LOC100808248, SASA domain-containing protein, Glycine max [I1NFX6]

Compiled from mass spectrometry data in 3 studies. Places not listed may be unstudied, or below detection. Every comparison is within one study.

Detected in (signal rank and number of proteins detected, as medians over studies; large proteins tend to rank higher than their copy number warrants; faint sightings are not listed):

- leaf	rank 530 of 4000 (2 studies, 520 to 540)
- leaf (Glycine max with Tetranychus urticae)	rank 390 of 840 (1 study)
- root	rank 2700 of 5500 (1 study)